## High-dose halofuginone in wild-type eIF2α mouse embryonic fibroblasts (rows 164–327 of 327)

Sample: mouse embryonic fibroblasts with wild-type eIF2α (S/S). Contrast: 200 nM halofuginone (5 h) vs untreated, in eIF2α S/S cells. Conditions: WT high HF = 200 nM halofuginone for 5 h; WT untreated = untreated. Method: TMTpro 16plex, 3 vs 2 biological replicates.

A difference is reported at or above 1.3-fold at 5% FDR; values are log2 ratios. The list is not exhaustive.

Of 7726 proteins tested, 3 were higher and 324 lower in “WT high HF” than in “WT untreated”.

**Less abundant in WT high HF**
Acan (Aggrecan core protein): -0.6, 3/3 agree; Myo10 (Unconventional myosin-X): -0.6, 3/3 agree; Ccnb2 (G2/mitotic-specific cyclin-B2): -0.6, 3/3 agree; Tcf25 (Ribosome quality control complex subunit TCF25): -0.6, 3/3 agree; 4933434E20Rik (Protein C1orf43 homolog): -0.6, 3/3 agree; Ctnnal1 (Alpha-catulin): -0.6, 3/3 agree; D17H6S56E-5 (DNA segment, Chr 17, human D6S56E 5): -0.6, 3/3 agree; Mpzl1 (Myelin protein zero-like protein 1): -0.6, 3/3 agree; Cp (Ceruloplasmin): -0.6, 3/3 agree; Racgap1 (Rac GTPase-activating protein 1): -0.6, 3/3 agree; Srebf1 (Sterol regulatory element-binding protein 1): -0.6, 3/3 agree; Fnip1 (Folliculin-interacting protein 1): -0.6, 3/3 agree; Pomp (Proteasome maturation protein): -0.6, 3/3 agree; Mmadhc (Cobalamin trafficking protein CblD): -0.6, 3/3 agree; Suv39h1 (Histone-lysine N-methyltransferase SUV39H1): -0.6, 3/3 agree; Saraf (Store-operated calcium entry-associated regulatory factor): -0.6, 3/3 agree; Vps13d (Vacuolar protein sorting 13D): -0.6, 3/3 agree; Nid2 (Nidogen-2): -0.6, 3/3 agree; Dnajc15 (DnaJ homolog subfamily C member 15): -0.6, 3/3 agree; Topors (E3 ubiquitin-protein ligase Topors): -0.6, 3/3 agree; Clspn (Claspin): -0.6, 3/3 agree; Sox9 (Transcription factor SOX-9): -0.6, 3/3 agree.
Paip2 (Polyadenylate-binding protein-interacting protein 2): -0.6, 3/3 agree; Vcan (Versican core protein): -0.6, 3/3 agree; Vdr (Vitamin D3 receptor): -0.6, 3/3 agree; Cdk4 (Cyclin-dependent kinase 4): -0.6, 3/3 agree; Nrp2 (Neuropilin-2): -0.6, 3/3 agree; Klhl9 (Kelch-like protein 9): -0.6, 3/3 agree; Fbn1 (Fibrillin-1): -0.5, 3/3 agree; Atf7 (Cyclic AMP-dependent transcription factor ATF-7): -0.5, 3/3 agree; Cebpb (CCAAT/enhancer-binding protein beta): -0.5, 3/3 agree; Amd2/Amd1 (S-adenosylmethionine decarboxylase proenzyme 2): -0.5, 3/3 agree; Lrrc42 (Leucine-rich repeat-containing protein 42): -0.5, 3/3 agree; Ppm1d (Protein phosphatase 1D): -0.5, 3/3 agree; Tgfbr3 (Transforming growth factor beta receptor type 3): -0.5, 3/3 agree; Chpf (Chondroitin sulfate synthase 2): -0.5, 3/3 agree; Tmub2 (Transmembrane and ubiquitin-like domain-containing protein 2): -0.5, 3/3 agree; Tceanc2 (Transcription elongation factor A N-terminal and central domain-containing protein 2): -0.5, 3/3 agree; Lmtk2 (Serine/threonine-protein kinase LMTK2): -0.5, 3/3 agree; Plk1 (Serine/threonine-protein kinase PLK1): -0.5, 3/3 agree; Zfand3 (AN1-type zinc finger protein 3): -0.5, 3/3 agree; Loxl2 (Lysyl oxidase homolog 2): -0.5, 3/3 agree; Ireb2 (Iron-responsive element-binding protein 2): -0.5, 3/3 agree; Wrap73 (WD repeat-containing protein WRAP73): -0.5, 3/3 agree.
Fbxo25 (F-box only protein 25): -0.5, 3/3 agree; Timp2 (Metalloproteinase inhibitor 2): -0.5, 3/3 agree; Col2a1 (Collagen alpha-1(II) chain): -0.5, 3/3 agree; Lrrcc1 (Leucine-rich repeat and coiled-coil domain-containing protein 1): -0.5, 3/3 agree; Ncbp2as2 (Ncbp2 antisense 2 (head to head)): -0.5, 3/3 agree; Sinhcaf (SIN3-HDAC complex-associated factor): -0.5, 3/3 agree; Dtl (Denticleless protein homolog): -0.5, 3/3 agree; Tgfbr2 (TGF-beta receptor type-2): -0.5, 3/3 agree; 1700030K09Rik (Uncharacterized protein C19orf44 homolog): -0.5, 3/3 agree; Ltbp3 (Latent-transforming growth factor beta-binding protein 3): -0.5, 3/3 agree; Swi5 (DNA repair protein SWI5 homolog): -0.5, 3/3 agree; Rbfa (Putative ribosome-binding factor A, mitochondrial): -0.5, 3/3 agree; Amotl2 (Angiomotin-like protein 2): -0.5, 3/3 agree; Timp3 (Metalloproteinase inhibitor 3): -0.5, 3/3 agree; Plau (Urokinase-type plasminogen activator): -0.5, 3/3 agree; Mcl1 (Induced myeloid leukemia cell differentiation protein Mcl-1 homolog): -0.5, 3/3 agree; Tysnd1 (Peroxisomal leader peptide-processing protease): -0.5, 3/3 agree; Alas1 (5-aminolevulinate synthase, non-specific, mitochondrial): -0.5, 3/3 agree; Atp6ap1 (V-type proton ATPase subunit S1): -0.5, 3/3 agree; Mtbp (Mdm2-binding protein): -0.5, 3/3 agree; Itfg1 (T-cell immunomodulatory protein): -0.5, 3/3 agree; Grpel2 (GrpE protein homolog 2, mitochondrial): -0.5, 3/3 agree.
Rest (RE1-silencing transcription factor): -0.5, 3/3 agree; Ubl5 (Ubiquitin-like protein 5): -0.5, 3/3 agree; Zwint (Outer kinetochore KNL1 complex subunit ZWINT): -0.5, 3/3 agree; Pcdh18 (Protocadherin 18): -0.5, 3/3 agree; Apex2 (DNA-(apurinic or apyrimidinic site) endonuclease 2): -0.5, 3/3 agree; Crim1 (Cysteine-rich motor neuron 1 protein): -0.5, 3/3 agree; Cenph (Centromere protein H): -0.5, 3/3 agree; Rnf181 (E3 ubiquitin-protein ligase RNF181): -0.5, 3/3 agree; Txndc9 (Thioredoxin domain-containing protein 9): -0.5, 3/3 agree; Gabarapl1 (Gamma-aminobutyric acid receptor-associated protein-like 1): -0.5, 3/3 agree; Asxl1 (Polycomb group protein ASXL1): -0.5, 3/3 agree; Amfr (E3 ubiquitin-protein ligase AMFR): -0.5, 3/3 agree; Lias (Lipoyl synthase, mitochondrial): -0.5, 3/3 agree; Atn1 (Atrophin-1): -0.5, 3/3 agree; Herpud1 (Homocysteine-responsive endoplasmic reticulum-resident ubiquitin-like domain member 1 protein): -0.5, 3/3 agree; Cbfa2t2 (Protein CBFA2T2): -0.5, 3/3 agree; Usp37 (Ubiquitin carboxyl-terminal hydrolase 37): -0.5, 3/3 agree; Pttg1 (Securin): -0.5, 3/3 agree; Usp38 (Ubiquitin carboxyl-terminal hydrolase 38): -0.5, 3/3 agree; Aurkb (Aurora kinase B): -0.5, 3/3 agree; Kansl2 (KAT8 regulatory NSL complex subunit 2): -0.5, 3/3 agree; Msantd4 (Myb/SANT-like DNA-binding domain-containing protein 4): -0.5, 3/3 agree.
Ndufb7 (NADH dehydrogenase [ubiquinone] 1 beta subcomplex subunit 7): -0.5, 3/3 agree; Adam12 (Disintegrin and metalloproteinase domain-containing protein 12): -0.5, 3/3 agree; Uhrf1 (E3 ubiquitin-protein ligase UHRF1): -0.5, 3/3 agree; Lrp6 (Low-density lipoprotein receptor-related protein 6): -0.5, 3/3 agree; Slc38a2 (Sodium-coupled neutral amino acid symporter 2): -0.5, 3/3 agree; Bcor (BCL-6 corepressor): -0.5, 3/3 agree; Atad2 (ATPase family AAA domain-containing protein 2): -0.5, 3/3 agree; Ltbp1 (Latent-transforming growth factor beta-binding protein 1): -0.5, 3/3 agree; Cyp4v2 (Cytochrome P450 4V2): -0.5, 3/3 agree; Tcf4 (Transcription factor 4): -0.5, 3/3 agree; Pxdn (Peroxidasin homolog): -0.5, 3/3 agree; Mtcl2 (Microtubule cross-linking factor 2): -0.5, 3/3 agree; Llph (Protein LLP homolog): -0.4, 3/3 agree; Skp2 (S-phase kinase-associated protein 2): -0.4, 3/3 agree; Nfatc1 (Nuclear factor of activated T-cells, cytoplasmic 1): -0.4, 3/3 agree; Sema4b (Semaphorin-4B): -0.4, 3/3 agree; Prr11 (Proline-rich protein 11): -0.4, 3/3 agree; Nfx1 (Transcriptional repressor NF-X1): -0.4, 3/3 agree; Fth1 (Ferritin heavy chain): -0.4, 3/3 agree; Dcaf7 (DDB1- and CUL4-associated factor 7): -0.4, 3/3 agree; Coa5 (Cytochrome c oxidase assembly factor 5): -0.4, 3/3 agree; Cep44 (Centrosomal protein of 44 kDa): -0.4, 3/3 agree.
F630007L15Rik (Envelope protein): -0.4, 3/3 agree; Mmp14 (Matrix metalloproteinase-14): -0.4, 3/3 agree; Map1lc3b (Microtubule-associated protein 1 light chain 3 beta): -0.4, 3/3 agree; Kif23 (Kinesin-like protein KIF23): -0.4, 3/3 agree; Nbr1 (Next to BRCA1 gene 1 protein): -0.4, 3/3 agree; Trim26 (Tripartite motif-containing protein 26): -0.4, 3/3 agree; Lztr1 (Leucine-zipper-like transcriptional regulator 1): -0.4, 3/3 agree; Tk1 (Thymidine kinase, cytosolic): -0.4, 3/3 agree; Fgfr2 (Fibroblast growth factor receptor): -0.4, 3/3 agree; Fst (Follistatin): -0.4, 3/3 agree; Foxm1 (Forkhead box protein M1): -0.4, 3/3 agree; Firrm (FIGNL1-interacting regulator of recombination and mitosis): -0.4, 3/3 agree; Cstpp1 (Centriolar satellite-associated tubulin polyglutamylase complex regulator 1): -0.4, 3/3 agree; Nid1 (Nidogen-1): -0.4, 3/3 agree; Trim27 (Zinc finger protein RFP): -0.4, 3/3 agree; Os9 (Protein OS-9): -0.4, 3/3 agree; Selenok (Selenoprotein K): -0.4, 3/3 agree; Ftl1 (Ferritin): -0.4, 3/3 agree; Gja1 (Gap junction alpha-1 protein): -0.4, 3/3 agree; Armcx2 (Armadillo repeat-containing X-linked protein 2): -0.4, 3/3 agree; Tfap4 (Activator protein 4): -0.4, 3/3 agree; Prrx1 (Paired mesoderm homeobox protein 1): -0.4, 3/3 agree.
Tmem128 (Transmembrane protein 128): -0.4, 3/3 agree; Timm23 (Mitochondrial import inner membrane translocase subunit Tim23): -0.4, 3/3 agree; Anapc10 (Anaphase-promoting complex subunit 10): -0.4, 3/3 agree; Bahd1 (Bromo adjacent homology domain-containing 1 protein): -0.4, 3/3 agree; Sfr1 (Swi5-dependent recombination DNA repair protein 1 homolog): -0.4, 3/3 agree; Tmbim6 (Bax inhibitor 1): -0.4, 3/3 agree; Otud5 (OTU domain-containing protein 5): -0.4, 3/3 agree; Fbxw11 (F-box/WD repeat-containing protein 11): -0.4, 3/3 agree; Traf7 (E3 ubiquitin-protein ligase TRAF7): -0.4, 3/3 agree; Sec14l1 (SEC14-like protein 1): -0.4, 3/3 agree; Ube2s (Ubiquitin-conjugating enzyme E2 S): -0.4, 3/3 agree; Syf2 (Pre-mRNA-splicing factor SYF2): -0.4, 3/3 agree; Tbrg1 (Transforming growth factor beta regulator 1): -0.4, 3/3 agree; Msl3 (MSL complex subunit 3): -0.4, 3/3 agree; Maged2 (Melanoma-associated antigen D1): -0.4, 3/3 agree; Ect2 (Protein ECT2): -0.4, 3/3 agree; Pdcl (Phosducin-like protein): -0.4, 3/3 agree; Ecd (Protein ecdysoneless homolog): -0.4, 3/3 agree; Kdm5c (Lysine-specific demethylase 5C): -0.4, 3/3 agree; Lrrc41 (Leucine-rich repeat-containing protein 41): -0.4, 3/3 agree; Hspg2 (Basement membrane-specific heparan sulfate proteoglycan core protein): -0.4, 3/3 agree; Csnk1e (Casein kinase I isoform epsilon): -0.4, 3/3 agree.
Fdft1 (Squalene synthase): -0.4, 3/3 agree; Ddr1 (Epithelial discoidin domain-containing receptor 1): -0.4, 3/3 agree; Klhl20 (Kelch-like protein 20): -0.4, 3/3 agree; Nek6 (Serine/threonine-protein kinase Nek6): -0.4, 3/3 agree; Gpsm2 (G-protein-signaling modulator 2): -0.4, 3/3 agree; Cchcr1 (Coiled-coil alpha-helical rod protein 1): -0.4, 3/3 agree; Dcaf10 (DDB1- and CUL4-associated factor 10): -0.4, 3/3 agree; Tinagl1 (Tubulointerstitial nephritis antigen-like): -0.4, 3/3 agree; Tbx18 (T-box transcription factor TBX18): -0.4, 3/3 agree; Setx (Probable helicase senataxin): -0.4, 3/3 agree.